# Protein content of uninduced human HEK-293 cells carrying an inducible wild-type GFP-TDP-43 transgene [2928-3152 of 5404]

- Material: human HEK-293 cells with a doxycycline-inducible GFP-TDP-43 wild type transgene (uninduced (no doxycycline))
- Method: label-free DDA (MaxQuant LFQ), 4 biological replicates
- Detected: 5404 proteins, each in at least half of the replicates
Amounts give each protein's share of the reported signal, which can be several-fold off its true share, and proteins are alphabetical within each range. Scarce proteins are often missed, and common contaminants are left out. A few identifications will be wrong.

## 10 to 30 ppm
gene,accession
AACS,Q86V21
ABHD10,Q9NUJ1
ABHD12,Q8N2K0
ABHD14B,Q96IU4
ACTR10,Q9NZ32
ADRM1,Q16186
AFF4,Q9UHB7
AGO2,Q9UKV8
ANK3,Q12955
ARFGEF2,Q9Y6D5
ARIH2,O95376
ATL2,Q8NHH9
ATP1A3,P13637
ATP6V0A1,Q93050
ATP6V1G1,O75348
BAZ2A,Q9UIF9
BCR,P11274
BRD7,Q9NPI1
C11orf54,Q9H0W9
CACNA2D1,P54289
CAMSAP2,Q08AD1
CAP2,P40123
CASP3,P42574
CCDC50,Q8IVM0
CCNK,O75909
CCNT1,O60563
CD276,Q5ZPR3
CD63,P08962
CDK5,Q00535
CDK7,P50613
CDKN2AIPNL,Q96HQ2
CIT,O14578
CNOT2,Q9NZN8
COG2,Q14746
COQ8A,Q8NI60
CPSF4,O95639
CYB5R1,Q9UHQ9
DCAF1,Q9Y4B6
DCAF13,Q9NV06
DCTN3,O75935
DDX31,Q9H8H2
DHPS,P49366
DMAP1,Q9NPF5
DNASE2,O00115
DPP9,Q86TI2
DUS3L,Q96G46
DVL2,O14641
ECD,O95905
ELMO2,Q96JJ3
ERBIN,Q96RT1
ERCC6L,Q2NKX8
ERGIC3,Q9Y282
EXOC3,O60645
EXOSC5,Q9NQT4
FAHD1,Q6P587
FAM91A1,Q658Y4
FDX1,P10109
FHOD1,Q9Y613
FOXC1,Q12948
FRG1,Q14331
GAK,O14976
GALNT7,Q86SF2
GATB,O75879
GBA1,P04062
GCDH,Q92947
GGA1,Q9UJY5
GGH,Q92820
GID8,Q9NWU2
GINS1,Q14691
GPD1L,Q8N335
GPX1,P07203
GTF2E2,P29084
HDGFL3,Q9Y3E1
HLTF,Q14527
HOOK3,Q86VS8
HSBP1,O75506
HSPB1,P04792
HYPK,Q9NX55
IAH1,Q2TAA2
IBTK,Q9P2D0
IDH3G,P51553
ILK,Q13418
IMP3,Q9NV31
ISCU,Q9H1K1
IWS1,Q96ST2
KIF14,Q15058
KIF5C,O60282
KMT2D,O14686
KTI12,Q96EK9
LEMD2,Q8NC56
LGALSL,Q3ZCW2
LIMD1,Q9UGP4
LIN28B,Q6ZN17
LSM2,Q9Y333
MAP7,Q14244
MAPK3,P27361
MCRIP1,C9JLW8
MED10,Q9BTT4
MED17,Q9NVC6
MICU1,Q9BPX6
MIER1,Q8N108
MON2,Q7Z3U7
MORC2,Q9Y6X9
MOSPD2,Q8NHP6
MPP7,Q5T2T1
MRM3,Q9HC36
MRPL28,Q13084
MRPL55,Q7Z7F7
MRPS11,P82912
MRPS28,Q9Y2Q9
MTR,Q99707
NADK2,Q4G0N4
NAGK,Q9UJ70
NCOA5,Q9HCD5
NDUFS8,O00217
NELFCD,Q8IXH7
NF1,P21359
NUBP1,P53384
NUDT1,P36639
NUDT15,Q9NV35
OBSL1,O75147
OCRL,Q01968
OTUD5,Q96G74
PARG,Q86W56
PCCA,P05165
PCID2,Q5JVF3
PDXK,O00764
PDXP,Q96GD0
PEX5,P50542
PFDN4,Q9NQP4
PHC2,Q8IXK0
PHF10,Q8WUB8
PHF14,O94880
PIBF1,Q8WXW3
PIK3R4,Q99570
PNO1,Q9NRX1
POLR2D,O15514
POLR2J/POLR2J3/POLR2J2,P52435
POU2F1,P14859
PPHLN1,Q8NEY8
PPM1F,P49593
PPP4R1,Q8TF05
PRKCA,P17252
PRKCD,Q05655
PRKCI,P41743
PRXL2A,Q9BRX8
PSMG1,O95456
PTK2,Q05397
PXN,P49023
PYCR1,P32322
RAB13,P51153
RAB21,Q9UL25
RANBP9,Q96S59
RAP2C,Q9Y3L5
RBM19,Q9Y4C8
REEP4,Q9H6H4
RELCH,Q9P260
RHOC,P08134
RINT1,Q6NUQ1
RIOX1,Q9H6W3
RNASET2,O00584
RNF214,Q8ND24
RPS27L,Q71UM5
RSRC1,Q96IZ7
RTCA,O00442
SATB1,Q01826
SCD,O00767
SCML1,Q9UN30
SERPINB1,P30740
SETD2,Q9BYW2
SFXN2,Q96NB2
SLC25A19,Q9HC21
SLC35A4,L0R6Q1
SLIT2,O94813
SMAD4,Q13485
SMAD5/SMAD1,Q99717
SMG8,Q8ND04
SNAP29,O95721
SP1,P08047
SPATS2,Q86XZ4
SPDL1,Q96EA4
SPIN1,Q9Y657
SRBD1,Q8N5C6
SREK1,Q8WXA9
SRFBP1,Q8NEF9
SSNA1,O43805
STAU2,Q9NUL3
STEEP1,Q9H5V9
SUN1,O94901
SYPL1,Q16563
TAB1,Q15750
TAF10,Q12962
TBK1,Q9UHD2
TCF20,Q9UGU0
TDP1,Q9NUW8
TERF2,Q15554
THOC6,Q86W42
TMEM209,Q96SK2
TMEM97,Q5BJF2
TMX2,Q9Y320
TNPO2,O14787
TRA2A,Q13595
TRAPPC8,Q9Y2L5
TRIM24,O15164
TTK,P33981
TUBGCP4,Q9UGJ1
TXNL4A,P83876
UACA,Q9BZF9
UBE4A,Q14139
URB2,Q14146
VAC14,Q08AM6
WASHC4,Q2M389
WDR11,Q9BZH6
WDR48,Q8TAF3
WDR62,O43379
WRAP53,Q9BUR4
XPNPEP3,Q9NQH7
XRCC3,O43542
ZC3H4,Q9UPT8
ZEB1,P37275
ZMAT2,Q96NC0
ZNF280C,Q8ND82
ZNF281,Q9Y2X9
ZNF318,Q5VUA4
ZNF384,Q8TF68